# SUS2, Sucrose synthase 2 in Arabidopsis thaliana

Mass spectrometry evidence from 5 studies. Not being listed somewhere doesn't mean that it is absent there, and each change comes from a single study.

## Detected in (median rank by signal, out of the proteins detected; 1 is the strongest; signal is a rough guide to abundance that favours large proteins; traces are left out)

seed — no. 590 of 1400 (3 studies, 450 to 870)
dry seed — no. 840 of 2800 (1 study)

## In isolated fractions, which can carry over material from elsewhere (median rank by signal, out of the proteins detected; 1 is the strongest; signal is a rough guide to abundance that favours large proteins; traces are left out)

seed, monosomes — no. 460 of 6300 (1 study)
seed, polysomes — no. 950 of 5300 (1 study)

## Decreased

48 h vs 26 h after imbibition [seeds of Arabidopsis thaliana Col-0]: 4× (n=3)